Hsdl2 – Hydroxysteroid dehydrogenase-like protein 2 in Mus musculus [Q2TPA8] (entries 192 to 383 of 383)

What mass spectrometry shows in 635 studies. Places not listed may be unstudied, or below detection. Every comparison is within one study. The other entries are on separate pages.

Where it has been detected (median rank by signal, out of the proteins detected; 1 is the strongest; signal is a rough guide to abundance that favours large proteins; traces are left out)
- cancer-associated fibroblasts; rank 2800 of 5500 (1 study)
- lung neutrophils; rank 2400 of 4000 (2 studies, 1900 to 2800)
- sublingual gland; rank 2400 of 3900 (1 study)
- round spermatids; rank 3000 of 6100 (2 studies, 3000 to 3100)
- preosteoclasts; rank 2900 of 5600 (1 study)
- bone marrow pro/pre-B cells; rank 2500 of 4200 (1 study)
- Th2 cells; rank 3300 of 7200 (2 studies, 2800 to 3700)
- intestinal crypts; rank 2500 of 4100 (1 study)
- embryonic fibroblasts; rank 3100 of 6500 (15 studies, middle half 2600 to 3700)
- mIMCD3 cells; rank 2900 of 5400 (1 study)
- dentate gyrus; rank 2700 of 4700 (1 study)
- macrophages; rank 2900 of 5500 (2 studies, 2000 to 3900)
- cultured microglia; rank 3300 of 7000 (1 study)
- colon (Mus musculus with Citrobacter rodentium); rank 2700 of 4700 (1 study)
- KPK cells; rank 2400 of 3700 (1 study)
- immortalized bone marrow-derived macrophages; rank 2900 of 5100 (3 studies, 2600 to 3500)
- Hoxb8-derived neutrophils; rank 2500 of 3900 (1 study)
- KP-1 cells; rank 2400 of 3600 (1 study)
- liver endothelial cells; rank 2600 of 4100 (1 study)
- spinal cord macrophages; rank 3700 of 8400 (1 study)
- primary neurons; rank 3900 of 9200 (1 study)
- NSC-34 cells; rank 3300 of 6300 (1 study)
- neural retina; rank 3300 of 6200 (2 studies, 2000 to 4600)
- back skin; rank 2500 of 3600 (1 study)
- lineage-negative bone marrow cells; rank 2600 of 4000 (1 study)
- T-cell blasts; rank 2700 of 4100 (1 study)
- IMG microglial cells; rank 3700 of 7700 (2 studies, 3600 to 3900)
- MIN6 cells; rank 3900 of 8300 (1 study)
- bEnd.3 cells; rank 3100 of 5300 (2 studies, 3000 to 3200)
- B16-F10 cells; rank 3700 of 7400 (1 study)
- NIH-3T3 cells; rank 3300 of 5700 (3 studies, 740 to 3400)
- tenocytes; rank 3400 of 6200 (1 study)
- blastocyst; rank 2900 of 4400 (3 studies, 1700 to 3300)
- AML12 cells; rank 3300 of 5800 (2 studies, 2200 to 4400)
- skin fibroblasts; rank 3200 of 5400 (1 study)
- pancreatic cancer organoids; rank 3200 of 5100 (1 study)
- Ba/F3 cells; rank 3400 of 5700 (1 study)
- bone marrow monocytes; rank 3000 of 4200 (1 study)
- Hoxb8 progenitor cells; rank 3200 of 4800 (1 study)
- intestinal organoids; rank 3400 of 5300 (2 studies, 2600 to 4200)
- calvarial osteoblasts; rank 3300 of 4800 (1 study)
- embryonic stem cells; rank 3900 of 6600 (8 studies, middle half 3500 to 4400)
- blood myeloid cells; rank 3700 of 6000 (1 study)
- BV-2 cells; rank 4100 of 7100 (2 studies)
- cortical neurons; rank 3900 of 6000 (5 studies, 2800 to 4400)
- neuroblastoma tumor; rank 4600 of 8200 (2 studies, 4000 to 5100)
- LM3 cells; rank 3800 of 5800 (1 study)
- pancreatic cancer cells; rank 4300 of 7100 (1 study)
- γδT17 cells; rank 4100 of 6100 (1 study)
- mast cells; rank 4400 of 6600 (1 study)
- hematopoietic progenitor cells; rank 4400 of 6600 (1 study)
- anterior presomitic mesoderm; rank 5200 of 7800 (1 study)
- somites; rank 5400 of 7800 (1 study)

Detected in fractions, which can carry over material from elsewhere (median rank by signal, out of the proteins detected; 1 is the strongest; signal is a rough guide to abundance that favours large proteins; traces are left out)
- heart left ventricle, soluble fraction; rank 140 of 3800 (1 study)
- gonadal white adipocytes, culture medium; rank 290 of 6900 (1 study)
- brown adipose tissue, mitochondria; rank 120 of 1100 (7 studies, 68 to 150)
- heart, membranes; rank 220 of 3800 (2 studies, 160 to 290)
- heart, decellularized extracellular matrix; rank 220 of 2600 (1 study)
- primary hepatocytes, insoluble fraction; rank 210 of 2200 (1 study)
- heart, mitochondria; rank 140 of 990 (14 studies, middle half 110 to 210)
- brain and spinal cord, myelin; rank 350 of 4400 (1 study)
- kidney, mitochondria; rank 250 of 1600 (1 study)
- liver, mitochondria; rank 250 of 1600 (9 studies, middle half 210 to 330)
- brown adipocytes, mitochondria; rank 370 of 3200 (1 study)
- skeletal muscle, mitochondria; rank 220 of 1000 (1 study)
- liver, extracellular matrix; rank 380 of 2800 (1 study)
- liver, cytoplasm; rank 610 of 6600 (1 study)
- brain microvessels, microvascular fragments; rank 730 of 9100 (1 study)
- mesothelial cells, membranes; rank 650 of 6000 (1 study)
- kidney, extracted fraction; rank 460 of 2300 (1 study)
- kidney tubular epithelial cells, mitochondria; rank 370 of 1400 (1 study)
- gastrocnemius muscle, soluble fraction; rank 750 of 4300 (1 study)
- liver, nuclear extract; rank 990 of 6500 (1 study)
- brain, mitochondria; rank 680 of 3100 (1 study)
- kidney, nuclear extract; rank 1100 of 7200 (1 study)
- brain, synaptic vesicles; rank 780 of 3100 (1 study)
- cerebral cortex, synaptoneurosomes; rank 1400 of 8600 (1 study)
- bone marrow, membranes; rank 1500 of 8500 (1 study)
- liver, membranes; rank 1000 of 3500 (1 study)
- cerebral cortex, synaptosomes; rank 1200 of 4800 (1 study)
- hippocampus, synaptosomes; rank 1200 of 4800 (1 study)
- brain, membranes; rank 1300 of 4600 (1 study)

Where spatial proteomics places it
- mitochondrion; liver

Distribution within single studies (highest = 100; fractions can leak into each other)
- brown adipose tissue mitochondria 100, heart mitochondria 78, liver mitochondria 39, kidney mitochondria 19
- left ventricle 100, right ventricle 90, left atrium 32, right atrium 26
- kidney 100, thymus 10, spleen 7, lung 6
- muscle-tendon junction 100, skeletal muscle 91, tendon 45
- microglia 100, cultured microglia 49, BV-2 cells 42
- liver 100, kidney 99, brain 49
- heart 100, gonadal adipose tissue 51, subcutaneous white adipose tissue 36, kidney 25, down to lung 6
- dorsal root ganglion 100, paw skin 72, dorsal spinal cord 71, sciatic nerve 44
- cerebellum 100, tectum 76, olfactory bulb 66, striatum 60, down to frontal cortex 46
- fractions of 4T1 cells: blebbisomes 100, 2800 g pellet 46, motile vesicles 38, large extracellular vesicles 26, down to small extracellular vesicles 7

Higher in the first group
- adipocyte-derived extracellular vesicles from epididymal white adipose tissue of male C57BL/6J mice, isolated by ultracentrifugation; obese vs lean mice, ultracentrifugation-isolated AdEVs: 1.5-fold (n=4)
- primary B cells from mouse lymph nodes; MYCi361 vs untreated, both activated: 2-fold (n=3)
- biceps femoris muscle of young mice; voluntary wheel running vs sedentary, male mice at ZT16: 1.7-fold (n=3)
- biceps femoris muscle of young mice; voluntary wheel running vs sedentary, female mice at ZT4: 2-fold (n=3)
- biceps femoris muscle of young mice; voluntary wheel running vs sedentary, female mice at ZT16: 2.5-fold (n=3)
- flow-sorted bone marrow neutrophils of adult mice; Candida albicans infection (5 days) vs PBS injection: 1.6-fold (n=3)
- crude mitochondrial fraction from brown adipose tissue of adult mice; cold (6 °C) for 7 days vs thermoneutrality (30 °C): 1.6-fold (n=3)
- brown adipose tissue of mice; 12 weeks high-fat diet vs chow diet, in wild type: 1.9-fold (n=4)
- cultured Kras-driven mouse cancer cells (PMXS vector control line); 24 h starvation vs untreated: 1.3-fold (n=3)
- CD8 T cells sorted from lymph nodes of P14 TCR-transgenic mice after in vitro peptide stimulation; PD184352 (2 uM) vs no inhibitor, both GP33-stimulated for 24 h: 1.9-fold (n=3)
- cultured mouse cells with wild-type ZNG1; Beng50 vs untreated, wild-type cells: quantified only in WT Beng50 (n=4)
- cultured mouse cells with mutant ZNG1 vs cultured mouse cells with wild-type ZNG1; ZNG1 mutant vs wild type, both with Beng50: 1.9-fold (n=4)
- mouse embryonic fibroblasts and early iPSC colonies during reprogramming with Yamanaka factors; CYLD-deficient vs wild-type, day 3 of reprogramming: 1.9-fold (n=3)
- mouse embryonic fibroblasts and early iPSC colonies during reprogramming with Yamanaka factors; CYLD-deficient vs wild-type, day 4 of reprogramming: 1.6-fold (n=3)
- mouse EPP2 pancreatic cancer cells with doxycycline-induced Cas9; 50 nM rapamycin (40 h) vs DMSO in Ctu1 knockout cells: 1.6-fold (n=5)
- gastrocnemius muscle of adult male mice; COX10 knockout vs wild type: 2.3-fold (n=3)
- neutrophils differentiated from mouse Hoxb8 cells for 4 days vs mouse Hoxb8 cell-derived progenitors, before differentiation; day 4 neutrophils vs day 0 progenitors, control cells: 1.6-fold (n=3)
- mini-gut organoids grown from mouse Lgr5+ intestinal stem cells in Matrigel; differentiated enterocyte-like state (Wnt inhibition with IWP-2) vs crypt-like state (Wnt stimulation with CHIR99021): 2.5-fold (n=3)
- mini-gut organoids grown in Matrigel from mouse Lgr5+ intestinal stem cells; differentiated (Wnt inhibition, IWP-2) vs crypt-like (Wnt stimulation, CHIR99021): 2.5-fold (n=3)
- cultured mouse keratinocytes co-cultured with dermal fibroblasts; Foxn1 overexpression vs GFP control, both in hypoxia: 1.9-fold
- kidney of C57BL/6J mice; 4 weeks vs 1 week of age: 2.1-fold (n=10)
- Lin-negative leukemia stem cells sorted from spleens of leukemic mice; Slc6a6 (TauT) knockout vs wild type: 1.5-fold (n=5)
- liver of mice; Coasy ASO vs control ASO, both on CDAHFD: 1.7-fold (n=6)
- liver tissue of adult male C57BL/6N mice on a high-fat diet; IMT vs vehicle, both on a high-fat diet: 2-fold (n=3)
- ultrapure mitochondria isolated from liver of adult male C57BL/6N mice on a chow diet; IMT vs vehicle, both on a chow diet: 1.5-fold (n=3)
- ultrapure mitochondria isolated from liver of adult male C57BL/6N mice on a high-fat diet; IMT vs vehicle, both on a high-fat diet: 1.8-fold (n=3)
- liver of adult male C57BL/6J mice; high-fat diet alternating with ketogenic diet vs high-fat diet alone: 1.9-fold (n=2)
- liver of female Lal-/- (lysosomal acid lipase-deficient) mice; lanifibranor (30 mg/kg, 21 days) vs vehicle: 2.7-fold (n=4)
- liver of mice; liver-specific Lonp1 knockout vs wild type: 2.2-fold (n=3)
- mouse MH22a hepatoma cells; tirapazamine-resistant subline (kept in 5 µM tirapazamine) vs parental line: 1.4-fold (n=3)
- primary hepatocytes isolated from liver of adult male C57BL/6NTac mice and 2D-cultured vs liver of adult male C57BL/6NTac mice; 24 h 2D culture of primary hepatocytes vs whole liver: 1.5-fold (n=8)
- quadriceps muscle of young mice; voluntary wheel running vs sedentary, female mice at ZT16: 1.9-fold (n=3)
- small intestinal crypts of young mice; dietary restriction vs ad libitum feeding: 1.8-fold (n=4)
- subcutaneous white adipose tissue of male C57BL/6J mice; cold (5 °C) vs thermoneutral (30 °C), 3 weeks: 3.3-fold (n=5)
- triceps muscle of mice; exercise training vs sedentary: 1.9-fold (n=5)
- white adipose tissue of mice; 5% protein vs 20% protein diet, both high-carbohydrate, wild type: 1.8-fold (n=4)

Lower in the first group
- 3T3-L1 adipocytes differentiated in culture; Lactobacillus reuteri lysate vs untreated, day 8 of differentiation: 4.1-fold (n=4)
- primary B cells from mouse lymph nodes; activated vs naive: 2.4-fold (n=3)
- B cells purified from lymph nodes of adult C57BL/6 mice; anti-IgM + anti-CD40 + IL-4 (40 h) vs naive: 1.7-fold (n=3)
- blastocysts from C57BL/6J female x PWK/PhJ male mice, cultured in vitro from 8-cell embryos vs full-grown oocytes of C57BL/6J female mice; blastocyst vs full-grown oocyte: 2-fold (n=2)
- FACS-sorted blood progenitor cells from mice; GATA-2 -77 enhancer mutant vs wild type: 1.9-fold (n=3)
- brainstem of 10-day-old mice; Pex2 knockout vs control: 1.6-fold (n=5)
- CD8+ T cells from wild-type mice; CD3/CD28 stimulation for 48 h vs not stimulated, Foxk1 knockout: 1.6-fold (n=4)
- cerebral cortex of 10-day-old mice; Pex2 knockout vs control: 2-fold (n=5)
- EpCAM+ colonic epithelial cells sorted from distal colon of C57BL/6 mice; wild-type C. rodentium-attached cells (6 dpi) vs uninfected: 1.8-fold (n=3)
- EpCAM+ colonic epithelial cells sorted from distal colon of C57BL/6 mice; CRM12 C. rodentium-attached cells (6 dpi) vs uninfected: 1.5-fold (n=3)
- immortalized mouse embryonic fibroblasts; Lonp1 siRNA knockdown (48 h) vs non-targeting siRNA: quantified only in control (n=3)
- immortalized mouse embryonic fibroblasts; Clpp knockout plus Lonp1 knockdown vs control: quantified only in control (n=3)
- mouse embryonic stem cells (E14TG2a) differentiated towards epiblast-like cells; 48 h of epiblast-like cell induction vs untreated: 2.2-fold (n=4)
- mouse embryonic stem cells (E14TG2a) differentiated towards epiblast-like cells; 72 h of epiblast-like cell induction vs untreated: 1.5-fold (n=4)
- epididymal visceral white adipose tissue of mice; 4 weeks high-fat diet then 4 weeks chow vs 8 weeks regular chow: 2.4-fold (n=5)
- medium conditioned for 24 h by gonadal white adipose tissue adipocytes from high-fat-diet-fed mice; medium from Atg7 knockout adipocytes vs medium from wild type adipocytes, both on high-fat diet: 2.1-fold (n=4)
- heart tissue of mice; heterozygous Chchd10 mutant knock-in vs wild type: 1.4-fold (n=4)
- hearts of mice; AAV wild-type Rbm20 vs PBS, in wild-type mice: 1.5-fold (n=4)
- hearts of mice; Rbm20-R636Q homozygous (DCM) vs wild type, both given PBS: 1.9-fold (n=4)
- heart of mice fed regular chow or nicotinamide riboside chow; Taz knockout vs wild type, both on regular chow: 1.9-fold (n=6)
- NP-40 soluble fraction of left ventricles of 14-17 week old mice; Rbm20 P635L knock-in vs wild type: 2-fold (n=6)
- NP-40 soluble fraction of left ventricles of 14-17 week old mice; Rbm20 R636Q knock-in vs wild type: 2.1-fold (n=6)
- immortalized bone-marrow-derived macrophages from mice; Pam3CSK4 priming then transfected Kdo2-lipid A vs untreated: 2.5-fold (n=3)
- immortalized mouse macrophages (wild type); LPS (6 h) vs untreated: 2.6-fold (n=3)
- immortalized mouse macrophages (wild type); LPS (24 h) vs untreated: 2.2-fold (n=3)
- immortalized mouse macrophages with CRISPR MARCKS knockout; LPS (6 h) vs untreated, in MARCKS knockout cells: 2-fold (n=3)
- immortalized mouse macrophages with CRISPR MARCKS knockout; LPS (24 h) vs untreated, in MARCKS knockout cells: 1.8-fold (n=3)
- intestinal epithelial cells isolated from the colon of mice; wild-type Citrobacter rodentium infection vs uninfected: 1.4-fold (n=2)
- kidney of adult mice; unilateral ureteral obstruction vs sham operation: 3.9-fold (n=5)
- leukemia stem cell-enriched GFP+Kit+ bone marrow cells from mice transplanted with LSK cells transduced with an oncogene; AML1-ETO-driven vs MLL-AF9-driven leukemia: 2-fold (n=4)
- liver of BALB/c nude mice; SEKI melanoma xenograft cachexia vs tumour-free controls, females: 1.6-fold (n=2)
- liver of BALB/c nude mice; SEKI melanoma xenograft cachexia vs tumour-free controls, males: 1.3-fold (n=2)
- livers of adult female mice after 24 h fasting; hepatocyte Tsc1 knockout vs wild type: 1.4-fold (n=4)
- livers of adult female mice after 24 h fasting; hepatocyte Tsc1 knockout with RagA GTP vs wild type: 2.5-fold (n=4)
- cultured primary mouse mast cells; IL-4 and IL-33 vs untreated: 1.5-fold (n=4)
- cultured primary mouse mast cells; IgE, IL-4 and IL-33 vs untreated: 1.6-fold (n=4)
- mouse NIH-3T3 fibroblasts; valinomycin vs vehicle: 1.5-fold (n=3)
- right ventricle of mice; Pkp2 conditional knockout vs control: 1.8-fold (n=5)

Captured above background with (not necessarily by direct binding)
- benzonase-treated chromatin immunoprecipitates from formaldehyde-crosslinked liver of C57BL/6N mice; BMAL1 pull-down vs IgG control, with benzonase: 2.6-fold (n=4)
- anti-PROX1 and control IgG chromatin pull-downs from crosslinked nuclear extracts of liver of adult C57BL/6N mice; PROX1 pull-down vs control IgG: quantified only in PROX1 (n=4)

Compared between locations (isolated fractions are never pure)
- Mus musculus; abscess interface vs cortex, 10 days post infection: quantified only in Cortex 10 dpi (n=2)
- Mus musculus; isolated brain endothelial cells vs full brain tissue: 1.6-fold higher (n=4)
- Mus musculus; cerebellum vs frontal cortex: 2.1-fold higher (n=8)
- Mus musculus; cTECs vs mTECs: 1.4-fold higher (n=3)
- Mus musculus; distal vs proximal colon epithelium: 1.7-fold lower (n=4)
- Mus musculus mitochondria; heart vs skeletal muscle mitochondria, fed: 3.8-fold higher (n=5)
- Mus musculus; heart vs skeletal muscle: 1.9-fold higher (n=4)
- Mus musculus; kidney vs brain: 2-fold higher (n=2)
- Mus musculus; abscess vs cortex, 4 days post infection: quantified only in Cortex 4 dpi (n=3)
- Mus musculus; abscess vs cortex, 10 days post infection: quantified only in Cortex 10 dpi (n=2)
- heart tissue of mice; left atrium vs left ventricle: 2.8-fold lower (n=3)
- Mus musculus mitochondria; liver vs heart: 2-fold lower (n=5)
- Mus musculus; liver vs brain: 1.5-fold higher (n=2)
- Mus musculus; liver vs brain: 2-fold higher (n=2)
- Mus musculus; lung vs kidney: 19-fold lower (n=3)
- Mus musculus nuclear extract; lung vs liver, ZT7: 3.4-fold lower (n=3)
- Mus musculus nuclear extract; lung vs liver, ZT10: 6.6-fold lower (n=3)
- Mus musculus; pDC vs cDC2: 2-fold higher (n=4)
- Mus musculus; preCFU-E vs preMegE, both wild type: 2-fold higher (n=3)
- Mus musculus; outer nuclear layer vs photoreceptor segments, in control mice: 6.3-fold lower (n=6)
- heart tissue of mice; right atrium vs right ventricle: 3.3-fold lower (n=3)
- soleus muscle of mice, dissected into parts; tendon vs central muscle: 2.1-fold lower (n=4)
- soleus muscle of mice, dissected into parts; tendon vs muscle-tendon junction: 2.2-fold lower (n=4)